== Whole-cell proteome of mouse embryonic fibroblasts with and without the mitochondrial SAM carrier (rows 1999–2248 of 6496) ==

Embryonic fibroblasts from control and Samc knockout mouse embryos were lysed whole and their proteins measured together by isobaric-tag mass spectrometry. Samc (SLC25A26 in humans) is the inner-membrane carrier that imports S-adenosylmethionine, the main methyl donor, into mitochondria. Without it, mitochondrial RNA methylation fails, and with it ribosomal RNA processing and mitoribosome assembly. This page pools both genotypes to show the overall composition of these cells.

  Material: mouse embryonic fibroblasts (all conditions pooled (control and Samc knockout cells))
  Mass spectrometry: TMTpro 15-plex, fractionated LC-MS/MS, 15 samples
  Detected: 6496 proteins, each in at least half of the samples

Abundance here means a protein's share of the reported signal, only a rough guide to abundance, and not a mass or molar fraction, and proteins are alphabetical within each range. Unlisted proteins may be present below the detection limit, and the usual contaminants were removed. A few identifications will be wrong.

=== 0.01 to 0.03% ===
symbol	name
Aamp	Angio-associated migratory protein
Acot2	Acyl-coenzyme A thioesterase 2, mitochondrial
Acox1	Peroxisomal acyl-coenzyme A oxidase 1
Acp1	Low molecular weight phosphotyrosine protein phosphatase
Acsl1	Long-chain-fatty-acid--CoA ligase 1
Acsl5	Long-chain-fatty-acid--CoA ligase 5
Add1	Alpha-adducin
Adpgk	ADP-dependent glucokinase
Aif1l	Allograft inflammatory factor 1-like
Ak1	Adenylate kinase isoenzyme 1
Akap1	A-kinase anchor protein 1, mitochondrial
Akr7a2	Aflatoxin B1 aldehyde reductase member 2
Alad	Delta-aminolevulinic acid dehydratase
Aldh9a1	4-trimethylaminobutyraldehyde dehydrogenase
Ankhd1	Ankyrin repeat and KH domain-containing 1
Ano6	Anoctamin-6
Anxa8	Annexin A8
Apip	Methylthioribulose-1-phosphate dehydratase
Apool	MICOS complex subunit Mic27
Arhgap10	Rho GTPase-activating protein 10
Arhgef17	Rho guanine nucleotide exchange factor 17
Arpin	Arpin
Asap1	Arf-GAP with SH3 domain, ANK repeat and PH domain-containing protein 1
Atad1	Outer mitochondrial transmembrane helix translocase
Atm	Serine-protein kinase ATM
Bcas2	Pre-mRNA-splicing factor SPF27
Bptf	Bromodomain PHD finger transcription factor
Camk1	Calcium/calmodulin-dependent protein kinase type 1
Ccdc102a	Coiled-coil domain-containing protein 102A
Chmp1a	Charged multivesicular body protein 1a
Ciapin1	Anamorsin
Clptm1	Putative lipid scramblase CLPTM1
Cnbp	CCHC-type zinc finger nucleic acid binding protein
Cnot2	CCR4-NOT transcription complex subunit 2
Cnot3	CCR4-NOT transcription complex subunit 3
Cnot9	CCR4-NOT transcription complex subunit 9
Cog4	Conserved oligomeric Golgi complex subunit 4
Cox5b	Cytochrome c oxidase subunit 5B, mitochondrial
Cpt2	Carnitine O-palmitoyltransferase 2, mitochondrial
Cryzl1	Quinone oxidoreductase-like protein 1
Csnk1a1	Casein kinase I isoform alpha
Cstf1	Cleavage stimulation factor subunit 1
Cstf3	Cleavage stimulation factor subunit 3
Cul4a	Cullin-4A
Cwc22	Pre-mRNA-splicing factor CWC22 homolog
Dab2ip	Disabled homolog 2-interacting protein
Dbi	Acyl-CoA-binding protein
Dbt	Lipoamide acyltransferase component of branched-chain alpha-keto acid dehydrogenase complex, mitochondrial
Dcun1d1	DCN1-like protein 1
Dennd4c	DENN domain-containing protein 4C
Dera	Deoxyribose-phosphate aldolase
Dhx37	DEAH (Asp-Glu-Ala-His) box polypeptide 37
Dimt1	Dimethyladenosine transferase
Dmap1	DNA methyltransferase 1-associated protein 1
Dnajc9	DnaJ homolog subfamily C member 9
Dock11	Dedicator of cytokinesis protein 11
Dus3l	tRNA-dihydrouridine(47) synthase [NAD(P)(+)]-like
Dvl2	Segment polarity protein dishevelled homolog DVL-2
Dynll1	Dynein light chain 1, cytoplasmic
Edc3	Enhancer of mRNA-decapping protein 3
Eed	Polycomb protein EED
Eef1e1	Eukaryotic translation elongation factor 1 epsilon-1
Eif2b1	Translation initiation factor eIF2B subunit alpha
Eif2b4	Translation initiation factor eIF2B subunit delta
Eif6	Eukaryotic translation initiation factor 6
Eipr1	EARP and GARP complex-interacting protein 1
Elac2	Zinc phosphodiesterase ELAC protein 2
Elp4	Elongator complex protein 4
Emc8	ER membrane protein complex subunit 8
Emd	Emerin
Ensa	Alpha-endosulfine
Epb41l1	Band 4.1-like protein 1
Erh	Enhancer of rudimentary homolog
Ermp1	Endoplasmic reticulum metallopeptidase 1
Exoc2	Exocyst complex component 2
Fam98b	Protein FAM98B
Fbn2	Fibrillin-2
Fhod1	FH1/FH2 domain-containing protein 1
Fnbp1l	Formin-binding protein 1-like
Fndc3b	Fibronectin type III domain-containing protein 3B
Frg1	Protein FRG1
Fto	Alpha-ketoglutarate-dependent dioxygenase FTO
Gar1	H/ACA ribonucleoprotein complex subunit 1
Gatd3	Glutamine amidotransferase-like class 1 domain-containing protein 3, mitochondrial
Gba1	Lysosomal acid glucosylceramidase
Gclm	Glutamate--cysteine ligase regulatory subunit
Gfus	GDP-L-fucose synthase
Gga1	ADP-ribosylation factor-binding protein GGA1
Gins4	DNA replication complex GINS protein SLD5
Glb1	Beta-galactosidase
Gmds	GDP-mannose 4,6 dehydratase
Gnl1	Guanine nucleotide-binding protein-like 1
Gnpda1	Glucosamine-6-phosphate deaminase 1
Grb10	Growth factor receptor-bound protein 10
Gstm5	Glutathione S-transferase Mu 5
Gtf2b	Transcription initiation factor IIB
Gys1	Glycogen [starch] synthase, muscle
Haus3	HAUS augmin-like complex subunit 3
Hexb	Beta-hexosaminidase subunit beta
Hip1r	Huntingtin-interacting protein 1-related protein
Hmbs	Porphobilinogen deaminase
Hmgcl	Hydroxymethylglutaryl-CoA lyase, mitochondrial
Hsd17b10	3-hydroxyacyl-CoA dehydrogenase type-2
Hspa13	Heat shock 70 kDa protein 13
Ifi211/Ifi205a	Interferon-activable protein 211
Igbp1	Immunoglobulin-binding protein 1
Il6st	Interleukin-6 receptor subunit beta
Ilkap	Integrin-linked kinase-associated serine/threonine phosphatase 2C
Ints6	Integrator complex subunit 6
Ints9	Integrator complex subunit 9
Ipo11	Importin-11
Kif13b	Kinesin family member 13B
Kif3a	Kinesin-like protein KIF3A
Kri1	Protein KRI1 homolog
Larp4b	La-related protein 4B
Las1l	Ribosomal biogenesis protein LAS1L
Lxn	Latexin
Lypla1	Acyl-protein thioesterase 1
M6pr	Cation-dependent mannose-6-phosphate receptor
Maged2	Maged2 protein
Magoh/Magohb	Protein mago nashi homolog
Man2b1	Lysosomal alpha-mannosidase
Map4k4	Mitogen-activated protein kinase kinase kinase kinase 4
Mapk3	Mitogen-activated protein kinase 3
Mmp14	Matrix metalloproteinase-14
Mob1a	MOB kinase activator 1A
Mon2	Protein MON2 homolog
Mrpl1	Large ribosomal subunit protein uL1m
Mrpl12	Large ribosomal subunit protein bL12m
Mrpl15	Large ribosomal subunit protein uL15m
Mrps22	Small ribosomal subunit protein mS22
Mtx2	Metaxin-2
Myo1b	Unconventional myosin-Ib
Nab2	NGFI-A-binding protein 2
Nae1	NEDD8-activating enzyme E1 regulatory subunit
Nbas	Neuroblastoma-amplified sequence
Nck1	SH2/SH3 adapter protein Nck1
Ndufaf2	NADH dehydrogenase [ubiquinone] 1 alpha subcomplex assembly factor 2
Nek7	Serine/threonine-protein kinase Nek7
Nek9	Serine/threonine-protein kinase Nek9
Nif3l1	NIF3-like protein 1
Nmral1	NmrA-like family domain-containing protein 1
Nmt2	Glycylpeptide N-tetradecanoyltransferase 2
Nol10	Nucleolar protein 10
Npepl1	Probable aminopeptidase NPEPL1
Nsa2	Ribosome biogenesis protein NSA2 homolog
Nt5c2	Cytosolic purine 5'-nucleotidase
Nt5c3b	7-methylguanosine phosphate-specific 5'-nucleotidase
Nudt5	ADP-sugar pyrophosphatase
Nup37	Nucleoporin Nup37
Osmr	Oncostatin-M-specific receptor subunit beta
Oxsr1	Serine/threonine-protein kinase OSR1
Pacs1	Phosphofurin acidic cluster sorting protein 1
Pafah1b3	Platelet-activating factor acetylhydrolase IB subunit alpha1
Pak1ip1	p21-activated protein kinase-interacting protein 1
Pbk	Lymphokine-activated killer T-cell-originated protein kinase
Pcnp	PEST proteolytic signal-containing nuclear protein
Pcyt1a	Choline-phosphate cytidylyltransferase A
Pdk3	[Pyruvate dehydrogenase (acetyl-transferring)] kinase isozyme 3, mitochondrial
Pex5	Peroxisomal targeting signal 1 receptor
Pfkp	ATP-dependent 6-phosphofructokinase, platelet type
Phactr4	Phosphatase and actin regulator 4
Pigs	GPI-anchor transamidase component PIGS
Pik3r4	Phosphoinositide 3-kinase regulatory subunit 4
Pin4	Peptidyl-prolyl cis-trans isomerase NIMA-interacting 4
Plekho2	Pleckstrin homology domain-containing family O member 2
Polb	DNA polymerase beta
Poldip2	Polymerase delta-interacting protein 2
Ppan	Suppressor of SWI4 1 homolog
Ppp1r8	Nuclear inhibitor of protein phosphatase 1
Ppp2r1b	Serine/threonine-protein phosphatase 2A 65 kDa regulatory subunit A beta isoform
Ppp4r3a	Serine/threonine-protein phosphatase 4 regulatory subunit 3A
Preb	Guanine nucleotide-exchange factor SEC12
Prkag1	5'-AMP-activated protein kinase subunit gamma-1
Prkar2b	cAMP-dependent protein kinase type II-beta regulatory subunit
Prpsap2	Phosphoribosyl pyrophosphate synthase-associated protein 2
Psmb3	Proteasome subunit beta type-3
Psme3ip1	PSME3-interacting protein
Pus10	tRNA pseudouridine synthase Pus10
Pycr3	Pyrroline-5-carboxylate reductase 3
Rab23	Ras-related protein Rab-23
Rab9a	Ras-related protein Rab-9A
Rabepk	Rab9 effector protein with kelch motifs
Rasa1	RAS p21 protein activator 1
Rasa3	Ras GTPase-activating protein 3
Rnps1	RNA-binding protein with serine-rich domain 1
Rpl30	Large ribosomal subunit protein eL30
RtcA	RNA 3'-terminal phosphate cyclase
S100a10	Protein S100-A10
S100a4	Protein S100-A4
Safb2	Scaffold attachment factor B2
Sec22b	Vesicle-trafficking protein SEC22b
Sec61a1	Protein transport protein Sec61 subunit alpha isoform 1
Septin5	Septin-5
Serpinb9	Leukocyte elastase inhibitor
Setd2	Histone-lysine N-methyltransferase SETD2
Sf1	Splicing factor 1
Sh3bp4	SH3 domain-binding protein 4
Sipa1l1	Signal-induced proliferation-associated 1-like protein 1
Slu7	Pre-mRNA-splicing factor SLU7
Smg1	Serine/threonine-protein kinase SMG1
Smpd4	Sphingomyelin phosphodiesterase 4
Snrnp40	U5 small nuclear ribonucleoprotein 40 kDa protein
Sntb2	Beta-2-syntrophin
Snx12	Sorting nexin-12
Sod2	Superoxide dismutase [Mn], mitochondrial
Spag7	Sperm-associated antigen 7
Sqstm1	Sequestosome-1
Srfbp1	Serum response factor-binding protein 1
Srprb	Signal recognition particle receptor subunit beta
Ssr1	Translocon-associated protein subunit alpha
Stambpl1	AMSH-like protease
Stx12	Syntaxin-12
Sun1	SUN domain-containing protein 1
Suz12	Polycomb protein Suz12
Taok1	Serine/threonine-protein kinase TAO1
Tes	Testin
Tgm2	Protein-glutamine gamma-glutamyltransferase 2
Thoc5	THO complex subunit 5 homolog
Thumpd1	THUMP domain-containing protein 1
Trim32	E3 ubiquitin-protein ligase TRIM32
Trim56	E3 ubiquitin-protein ligase TRIM56
Trmt1l	tRNA (guanine(27)-N(2))-dimethyltransferase
Trps1	Zinc finger transcription factor Trps1
Ttc1	Tetratricopeptide repeat protein 1
Tuba4a	Tubulin alpha-4A chain
Tubg1	Tubulin gamma-1 chain
Txndc12	Thioredoxin domain-containing protein 12
U2af1	Splicing factor U2AF 35 kDa subunit
Uaca	Uveal autoantigen with coiled-coil domains and ankyrin repeats
Uba5	Ubiquitin-like modifier-activating enzyme 5
Ube2l3	Ubiquitin-conjugating enzyme E2 L3
Ubqln1	Ubiquilin-1
Ubqln4	Ubiquilin-4
Ubr1	E3 ubiquitin-protein ligase UBR1
Ufd1	Ubiquitin recognition factor in ER-associated degradation protein 1
Usp8	Ubiquitin carboxyl-terminal hydrolase 8
Utp15	U3 small nucleolar RNA-associated protein 15 homolog
Vps11	Vacuolar protein sorting-associated protein 11 homolog
Vps36	Vacuolar protein-sorting-associated protein 36
Vps45	Vacuolar protein sorting-associated protein 45
Wdr26	WD repeat-containing protein 26
Wdr33	pre-mRNA 3' end processing protein WDR33
Wdr46	WD repeat-containing protein 46
Wdr77	Methylosome protein WDR77
Yap1	Transcriptional coactivator YAP1
Yme1l1	ATP-dependent zinc metalloprotease YME1L1
Ywhab	14-3-3 protein beta/alpha
Znf207	BUB3-interacting and GLEBS motif-containing protein ZNF207
Znf326	DBIRD complex subunit ZNF326